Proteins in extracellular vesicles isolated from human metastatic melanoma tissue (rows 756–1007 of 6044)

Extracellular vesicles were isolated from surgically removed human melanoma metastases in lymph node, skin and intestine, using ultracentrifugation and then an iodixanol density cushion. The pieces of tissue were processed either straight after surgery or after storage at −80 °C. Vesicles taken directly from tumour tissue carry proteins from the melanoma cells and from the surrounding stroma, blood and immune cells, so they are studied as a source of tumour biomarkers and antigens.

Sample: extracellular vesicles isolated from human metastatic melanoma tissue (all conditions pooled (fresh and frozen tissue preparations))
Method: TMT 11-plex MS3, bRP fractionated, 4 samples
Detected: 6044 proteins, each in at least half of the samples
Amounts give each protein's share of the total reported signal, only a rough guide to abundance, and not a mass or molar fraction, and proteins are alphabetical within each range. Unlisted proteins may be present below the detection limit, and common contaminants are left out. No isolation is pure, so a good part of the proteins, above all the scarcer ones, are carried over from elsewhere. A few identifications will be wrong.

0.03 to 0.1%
ACAD9 Complex I assembly factor ACAD9, mitochondrial; known location: mitochondrion
ACTR3 Actin-related protein 3; known location: cytoplasm and cytoskeleton
AKR1B1 Aldo-keto reductase family 1 member B1; known location: cytoplasm
ALDH18A1 Delta-1-pyrroline-5-carboxylate synthase; known location: mitochondrion
ALDH2 Aldehyde dehydrogenase, mitochondrial; known location: mitochondrion
ALDH4A1 Delta-1-pyrroline-5-carboxylate dehydrogenase, mitochondrial; known location: mitochondrion
ALDH7A1 Alpha-aminoadipic semialdehyde dehydrogenase; known location: cytoplasm and cytosol
ALG5 Dolichyl-phosphate beta-glucosyltransferase; known location: endoplasmic reticulum
ALG9 Alpha-1,2-mannosyltransferase ALG9; known location: endoplasmic reticulum
AP2B1 AP-2 complex subunit beta; known location: cell membrane and membrane
ATAD3A ATPase family AAA domain-containing protein 3A; known location: mitochondrion
ATP11A Phospholipid-transporting ATPase IH; known location: cell membrane and early endosome
ATP5F1C ATP synthase F(1) complex subunit gamma, mitochondrial; known location: mitochondrion
ATP5PO ATP synthase peripheral stalk subunit OSCP, mitochondrial; known location: mitochondrion
ATP8A1 Phospholipid-transporting ATPase IA; known location: cytoplasmic vesicle and secretory vesicle
ATP9B Probable phospholipid-transporting ATPase IIB; known location: Golgi
BANF1 Barrier-to-autointegration factor; known location: nucleus and chromosome
BTD Biotinidase; known location: secreted and extracellular space
BZW1 eIF5-mimic protein 2
CCT6A T-complex protein 1 subunit zeta; known location: cytoplasm
CD47 Leukocyte surface antigen CD47; known location: cell membrane
CD55 Complement decay-accelerating factor; known location: cell membrane and secreted
CLCN7 H(+)/Cl(-) exchange transporter 7; known location: lysosome
COPG1 Coatomer subunit gamma-1; known location: cytoplasm and Golgi
CRTAP Cartilage-associated protein; known location: secreted and extracellular space
CRYAB Alpha-crystallin B chain; known location: cytoplasm and nucleus
CSDE1 Cold shock domain-containing protein E1; known location: cytoplasm and stress granule
CYBB NADPH oxidase 2; known location: cell membrane
DARS2 Aspartate--tRNA ligase, mitochondrial; known location: mitochondrion
DCN Decorin; known location: secreted and extracellular space
DDX1 ATP-dependent RNA helicase DDX1; known location: nucleus and cytoplasm
DDX5 Probable ATP-dependent RNA helicase DDX5; known location: nucleus and nucleolus
EIF5A2 Eukaryotic translation initiation factor 5A-2; known location: cytoplasm and nucleus
EMC3 ER membrane protein complex subunit 3; known location: endoplasmic reticulum
ERBIN Erbin; known location: cell junction and hemidesmosome
FDXR NADPH:adrenodoxin oxidoreductase, mitochondrial; known location: mitochondrion
GARS1 Glycine--tRNA ligase; known location: cytoplasm and cell projection
GBF1 Golgi-specific brefeldin A-resistance guanine nucleotide exchange factor 1; known location: Golgi and endoplasmic reticulum
GK Glycerol kinase; known location: mitochondrion and nucleus
GOLIM4 Golgi integral membrane protein 4; known location: Golgi and endosome membrane
GOT2 Aspartate aminotransferase, mitochondrial; known location: mitochondrion and cell membrane
GPX1 Glutathione peroxidase 1; known location: cytoplasm and mitochondrion
GRN Progranulin; known location: secreted and lysosome
GSTP1 Glutathione S-transferase P; known location: cytoplasm and mitochondrion
GTF3C1 General transcription factor 3C polypeptide 1; known location: nucleus
H1-2 Histone H1.2; known location: nucleus and chromosome
HNRNPK Heterogeneous nuclear ribonucleoprotein K; known location: cytoplasm and nucleus
HSPH1 Heat shock protein 105 kDa; known location: cytoplasm
IPO7 Importin-7; known location: cytoplasm and nucleus
ITGA1 Integrin alpha-1; known location: membrane
ITPR3 Inositol 1,4,5-trisphosphate-gated calcium channel ITPR3; known location: endoplasmic reticulum and cytoplasmic vesicle
KARS1 Lysine--tRNA ligase; known location: cytoplasm and cytosol
LAS1L Ribosomal biogenesis protein LAS1L; known location: nucleus and nucleolus
LMAN2L VIP36-like protein; known location: endoplasmic reticulum and Golgi
MAGED2 Melanoma-associated antigen D2
MAN1B1 Endoplasmic reticulum mannosyl-oligosaccharide 1,2-alpha-mannosidase; known location: endoplasmic reticulum
MT-CO2 Cytochrome c oxidase subunit 2; known location: mitochondrion
NAGA Alpha-N-acetylgalactosaminidase; known location: lysosome
NARS1 Asparagine--tRNA ligase, cytoplasmic; known location: cytoplasm
NDC1 Nucleoporin NDC1; known location: nucleus and nuclear pore complex
NOC3L Nucleolar complex protein 3 homolog; known location: nucleus and nucleolus
NOP58 Nucleolar protein 58; known location: nucleus and nucleolus
NUP205 Nuclear pore complex protein Nup205; known location: nucleus and nuclear pore complex
NUP93 Nuclear pore complex protein Nup93; known location: nucleus and nuclear pore complex
OAS2 2'-5'-oligoadenylate synthase 2; known location: cytoplasm and perinuclear region
OSBPL8 Oxysterol-binding protein-related protein 8; known location: endoplasmic reticulum and nucleus
PDHB Pyruvate dehydrogenase E1 component subunit beta, mitochondrial; known location: mitochondrion
PFKL ATP-dependent 6-phosphofructokinase, liver type; known location: cytoplasm
PGD 6-phosphogluconate dehydrogenase, decarboxylating; known location: cytoplasm
PIGA Phosphatidylinositol N-acetylglucosaminyltransferase subunit A; known location: endoplasmic reticulum
PIP4P1 Type 1 phosphatidylinositol 4,5-bisphosphate 4-phosphatase; known location: late endosome membrane and lysosome
PLEKHO2 Pleckstrin homology domain-containing family O member 2
POFUT1 GDP-fucose protein O-fucosyltransferase 1; known location: endoplasmic reticulum
PRDX6 Peroxiredoxin-6; known location: cytoplasm and lysosome
PREB Guanine nucleotide-exchange factor SEC12; known location: endoplasmic reticulum and nucleus
PSMD1 26S proteasome non-ATPase regulatory subunit 1
PSMD13 26S proteasome non-ATPase regulatory subunit 13
PTCD3 Small ribosomal subunit protein mS39; known location: mitochondrion
PTPN23 Tyrosine-protein phosphatase non-receptor type 23; known location: nucleus and cytoplasm
RAB1B Ras-related protein Rab-1B; known location: cytoplasm and membrane
RAC1 Ras-related C3 botulinum toxin substrate 1; known location: cell membrane and melanosome
RBM28 RNA-binding protein 28; known location: nucleus and nucleolus
RHOA Transforming protein RhoA; known location: cell membrane and cytoplasm
RO60 RNA-binding protein RO60; known location: cytoplasm
RPL35A Large ribosomal subunit protein eL33; known location: cytoplasm
SCCPDH Saccharopine dehydrogenase-like oxidoreductase
SERINC1 Serine incorporator 1; known location: endoplasmic reticulum
SERPINE2 Glia-derived nexin; known location: secreted and extracellular space
SFXN3 Sideroflexin-3; known location: mitochondrion
SKIC2 Superkiller complex protein 2; known location: nucleus and cytoplasm
SLC12A4 Solute carrier family 12 member 4; known location: cell membrane
SLC1A4 Neutral amino acid transporter A; known location: membrane and melanosome
SLC25A11 Mitochondrial 2-oxoglutarate/malate carrier protein; known location: mitochondrion
SLC25A12 Electrogenic aspartate/glutamate antiporter SLC25A12, mitochondrial; known location: mitochondrion
SLC27A1 Long-chain fatty acid transport protein 1; known location: cell membrane and endomembrane system
SLC30A5 Proton-coupled zinc antiporter SLC30A5; known location: Golgi and cytoplasmic vesicle
SLC4A2 Anion exchange protein 2; known location: apical cell membrane and basolateral cell membrane
SNAP29 Synaptosomal-associated protein 29; known location: cytoplasm and Golgi
SNX2 Sorting nexin-2; known location: early endosome membrane and cell projection
SNX9 Sorting nexin-9; known location: cytoplasmic vesicle membrane and cell membrane
SPTLC2 Serine palmitoyltransferase 2; known location: endoplasmic reticulum
SRPRA Signal recognition particle receptor subunit alpha; known location: endoplasmic reticulum
SSR1 Translocon-associated protein subunit alpha; known location: endoplasmic reticulum
ST3GAL1 CMP-N-acetylneuraminate-beta-galactosamide-alpha-2,3-sialyltransferase 1; known location: Golgi and secreted
STX7 Syntaxin-7; known location: early endosome membrane
STXBP3 Syntaxin-binding protein 3; known location: cytoplasm and cytosol
SUCLG1 Succinate--CoA ligase [ADP/GDP-forming] subunit alpha, mitochondrial; known location: mitochondrion
SUCLG2 Succinate--CoA ligase [GDP-forming] subunit beta, mitochondrial; known location: mitochondrion
SUN2 SUN domain-containing protein 2; known location: nucleus and endosome membrane
SUPT16H FACT complex subunit SPT16; known location: nucleus and chromosome
SYVN1 E3 ubiquitin-protein ligase synoviolin; known location: endoplasmic reticulum
TAP2 Antigen peptide transporter 2; known location: endoplasmic reticulum
TARS2 Threonine--tRNA ligase, mitochondrial; known location: mitochondrion
TEX10 Testis-expressed protein 10; known location: nucleus and nucleoplasm
TMED7 Transmembrane emp24 domain-containing protein 7; known location: endoplasmic reticulum and Golgi
TMEM192 Transmembrane protein 192; known location: lysosome and late endosome
TTLL12 Tubulin--tyrosine ligase-like protein 12; known location: cytoplasm and midbody
UGDH UDP-glucose 6-dehydrogenase
USP7 Ubiquitin carboxyl-terminal hydrolase 7; known location: nucleus and cytoplasm
VAC14 Protein VAC14 homolog; known location: endosome membrane and microsome membrane
WDR12 Ribosome biogenesis protein WDR12; known location: nucleus and nucleolus
ZZEF1 Zinc finger ZZ-type and EF-hand domain-containing protein 1

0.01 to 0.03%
ACSL4 Long-chain-fatty-acid--CoA ligase 4; known location: mitochondrion and peroxisome
ADAR Double-stranded RNA-specific adenosine deaminase; known location: cytoplasm and nucleus
ADPGK ADP-dependent glucokinase; known location: secreted
AGK Acylglycerol kinase, mitochondrial; known location: mitochondrion
ALDH3A2 Aldehyde dehydrogenase family 3 member A2; known location: microsome membrane and endoplasmic reticulum
ALDH6A1 Methylmalonate-semialdehyde/malonate-semialdehyde dehydrogenase [acylating], mitochondrial; known location: mitochondrion
ARHGEF1 Rho guanine nucleotide exchange factor 1; known location: cytoplasm and membrane
ARPC4 Actin-related protein 2/3 complex subunit 4; known location: cytoplasm and cytoskeleton
ATIC Bifunctional purine biosynthesis protein ATIC; known location: cytoplasm and cytosol
ATP6V1B2 V-type proton ATPase subunit B, brain isoform; known location: apical cell membrane and melanosome
ATP6V1C1 V-type proton ATPase subunit C 1; known location: cytoplasmic vesicle and secretory vesicle
BASP1 Brain acid soluble protein 1; known location: cell membrane and cell projection
BLVRB Flavin reductase (NADPH); known location: cytoplasm
CALU Calumenin; known location: endoplasmic reticulum and Golgi
CAPN5 Calpain-5
CAPZB F-actin-capping protein subunit beta; known location: cytoplasm and cytoskeleton
CAVIN1 Caveolae-associated protein 1; known location: membrane and caveola
CELSR2 Cadherin EGF LAG seven-pass G-type receptor 2; known location: cell membrane
CHMP2A Charged multivesicular body protein 2a; known location: late endosome membrane and nucleus
CISD2 CDGSH iron-sulfur domain-containing protein 2; known location: endoplasmic reticulum and mitochondrion
CLCC1 Chloride channel CLIC-like protein 1; known location: endoplasmic reticulum
CLIC4 Chloride intracellular channel protein 4; known location: cytoplasm and cytoskeleton
CLN5 Bis(monoacylglycero)phosphate synthase CLN5; known location: lysosome and membrane
COL14A1 Collagen alpha-1(XIV) chain; known location: secreted and extracellular space
COX4I1 Cytochrome c oxidase subunit 4 isoform 1, mitochondrial; known location: mitochondrion
CTSC Dipeptidyl peptidase 1; known location: lysosome
CUL4B Cullin-4B; known location: cytoplasm and nucleus
DAG1 Dystroglycan 1; known location: secreted and extracellular space
DAP3 Small ribosomal subunit protein mS29; known location: mitochondrion
DDX21 Nucleolar RNA helicase 2; known location: nucleus and nucleolus
DLST Dihydrolipoyllysine-residue succinyltransferase component of 2-oxoglutarate dehydrogenase complex, mitochondrial; known location: mitochondrion and nucleus
DNMT1 DNA (cytosine-5)-methyltransferase 1; known location: nucleus
DOCK1 Dedicator of cytokinesis protein 1; known location: cytoplasm and membrane
EDEM3 ER degradation-enhancing alpha-mannosidase-like protein 3; known location: endoplasmic reticulum
EEF1A1 Elongation factor 1-alpha 1; known location: cytoplasm and nucleus
EHD1 EH domain-containing protein 1; known location: recycling endosome membrane and early endosome membrane
EIF2S1 Eukaryotic translation initiation factor 2 subunit 1; known location: cytoplasm and stress granule
EIF3E Eukaryotic translation initiation factor 3 subunit E; known location: cytoplasm and nucleus
EIF4G1 Eukaryotic translation initiation factor 4 gamma 1; known location: cytoplasm and nucleus
ENTPD1 Ectonucleoside triphosphate diphosphohydrolase 1; known location: membrane and caveola
ERGIC1 Endoplasmic reticulum-Golgi intermediate compartment protein 1; known location: endoplasmic reticulum and Golgi
ERLEC1 Endoplasmic reticulum lectin 1; known location: endoplasmic reticulum
ESYT1 Extended synaptotagmin-1; known location: endoplasmic reticulum and cell membrane
ESYT2 Extended synaptotagmin-2; known location: cell membrane and endoplasmic reticulum
ETFA Electron transfer flavoprotein subunit alpha, mitochondrial; known location: mitochondrion
EXOC4 Exocyst complex component 4; known location: midbody and midbody ring
F13A1 Coagulation factor XIII A chain; known location: cytoplasm and secreted
G6PD Glucose-6-phosphate 1-dehydrogenase; known location: cytoplasm and cytosol
GAPVD1 GTPase-activating protein and VPS9 domain-containing protein 1; known location: membrane and endosome
GDI2 Rab GDP dissociation inhibitor beta; known location: cytoplasm and membrane
GGT5 Glutathione hydrolase 5 proenzyme; known location: membrane
GLCE D-glucuronyl C5-epimerase; known location: Golgi
GLT8D1 Glycosyltransferase 8 domain-containing protein 1; known location: membrane
H1-4 Histone H1.4; known location: nucleus and chromosome
HMCN1 Hemicentin-1; known location: secreted and extracellular space
HNRNPA2B1 Heterogeneous nuclear ribonucleoproteins A2/B1; known location: nucleus and nucleoplasm
HP Haptoglobin; known location: secreted
IDH3A Isocitrate dehydrogenase [NAD] subunit alpha, mitochondrial; known location: mitochondrion
IGLC2 Immunoglobulin lambda constant 2; known location: secreted and cell membrane
ILK Scaffold protein ILK; known location: cell junction and focal adhesion
IPO9 Importin-9; known location: cytoplasm and nucleus
ITIH2 Inter-alpha-trypsin inhibitor heavy chain H2; known location: secreted
LIG3 DNA ligase 3; known location: mitochondrion and nucleus
LRRC47 Leucine-rich repeat-containing protein 47
LYST Lysosomal-trafficking regulator; known location: cytoplasm
MAN1A2 Mannosyl-oligosaccharide 1,2-alpha-mannosidase IB; known location: Golgi
MATR3 Matrin-3; known location: nucleus
MCCC2 Methylcrotonoyl-CoA carboxylase beta chain, mitochondrial; known location: mitochondrion
MLANA Melanoma antigen recognized by T-cells 1; known location: endoplasmic reticulum and Golgi
MTHFD1L Monofunctional C1-tetrahydrofolate synthase, mitochondrial; known location: mitochondrion
MTREX Exosome RNA helicase MTR4; known location: nucleus and nucleoplasm
NDUFB3 NADH dehydrogenase [ubiquinone] 1 beta subcomplex subunit 3; known location: mitochondrion
NOL6 Nucleolar protein 6; known location: nucleus and nucleolus
NONO Non-POU domain-containing octamer-binding protein; known location: nucleus and nucleolus
NUCB2 Nucleobindin-2; known location: Golgi and membrane
NUDC Nuclear migration protein nudC; known location: cytoplasm and cytoskeleton
PABPC1 Polyadenylate-binding protein 1; known location: cytoplasm and stress granule
PAFAH1B1 Platelet-activating factor acetylhydrolase IB subunit beta; known location: cytoplasm and cytoskeleton
PDHA1 Pyruvate dehydrogenase E1 component subunit alpha, somatic form, mitochondrial; known location: mitochondrion
PDPR Pyruvate dehydrogenase phosphatase regulatory subunit, mitochondrial; known location: mitochondrion
PES1 Pescadillo homolog; known location: nucleus and nucleolus
PIP4K2C Phosphatidylinositol 5-phosphate 4-kinase type-2 gamma; known location: endoplasmic reticulum and cytoplasm
PLA2G4A Cytosolic phospholipase A2; known location: cytoplasm and Golgi
POLR1A DNA-directed RNA polymerase I subunit RPA1; known location: nucleus and nucleolus
PPA2 Inorganic pyrophosphatase 2, mitochondrial; known location: mitochondrion
PREP Prolyl endopeptidase; known location: cytoplasm
PSMC3 26S proteasome regulatory subunit 6A; known location: cytoplasm and nucleus
PSME4 Proteasome activator complex subunit 4; known location: cytoplasm and cytosol
PTDSS1 Phosphatidylserine synthase 1; known location: endoplasmic reticulum
PTGIS Prostacyclin synthase; known location: endoplasmic reticulum
PTPN1 Tyrosine-protein phosphatase non-receptor type 1; known location: endoplasmic reticulum
PTPRM Receptor-type tyrosine-protein phosphatase mu; known location: cell membrane
RAB13 Ras-related protein Rab-13; known location: cell membrane and cytoplasmic vesicle membrane
RAB18 Ras-related protein Rab-18; known location: endoplasmic reticulum and Golgi
RHEB GTP-binding protein Rheb; known location: endomembrane system and lysosome
RNPEP Aminopeptidase B; known location: secreted
RPL11 Large ribosomal subunit protein uL5; known location: nucleus and nucleolus
RPL23A Large ribosomal subunit protein uL23; known location: cytoplasm and nucleus
RPL5 Large ribosomal subunit protein uL18; known location: cytoplasm and nucleus
RPS10 Small ribosomal subunit protein eS10; known location: cytoplasm and nucleus
RPS19 Small ribosomal subunit protein eS19; known location: cytoplasm and nucleus
RPS7 Small ribosomal subunit protein eS7; known location: cytoplasm and cytoskeleton
S100A13 Protein S100-A13; known location: cytoplasm and secreted
SCARB1 Scavenger receptor class B member 1; known location: cell membrane and membrane
SEC31A Protein transport protein Sec31A; known location: cytoplasm and cytoplasmic vesicle
SEC61B Protein transport protein Sec61 subunit beta; known location: endoplasmic reticulum
SEC62 Translocation protein SEC62; known location: endoplasmic reticulum
SFPQ Splicing factor, proline- and glutamine-rich; known location: nucleus and cytoplasm
SIRPA Tyrosine-protein phosphatase non-receptor type substrate 1; known location: membrane
SLC7A1 High affinity cationic amino acid transporter 1; known location: cell membrane
SNRPD2 Small nuclear ribonucleoprotein Sm D2; known location: cytoplasm and cytosol
SRP68 Signal recognition particle subunit SRP68; known location: cytoplasm and nucleus
SSBP1 Single-stranded DNA-binding protein, mitochondrial; known location: mitochondrion
STAT3 Signal transducer and activator of transcription 3; known location: cytoplasm and nucleus
SYNE2 Nesprin-2; known location: nucleus and sarcoplasmic reticulum membrane
TAOK3 Serine/threonine-protein kinase TAO3; known location: cytoplasm and cell membrane
TAPBP Tapasin; known location: endoplasmic reticulum
TM9SF3 Transmembrane 9 superfamily member 3; known location: membrane
TMEM214 Transmembrane protein 214; known location: endoplasmic reticulum
UBE2O (E3-independent) E2 ubiquitin-conjugating enzyme; known location: cytoplasm and nucleus
UBR5 E3 ubiquitin-protein ligase UBR5; known location: nucleus and cytoplasm
VPS35 Vacuolar protein sorting-associated protein 35; known location: cytoplasm and membrane
WASHC4 WASH complex subunit 4; known location: early endosome
WDR26 WD repeat-containing protein 26; known location: cytoplasm and nucleus
WDR75 WD repeat-containing protein 75; known location: nucleus and nucleolus
XPOT Exportin-T; known location: nucleus and cytoplasm
YIF1A Protein YIF1A; known location: endoplasmic reticulum and Golgi
YKT6 Synaptobrevin homolog YKT6; known location: cytoplasm and cytosol
YWHAH 14-3-3 protein eta
ZFYVE26 Zinc finger FYVE domain-containing protein 26; known location: cytoplasm and cytoskeleton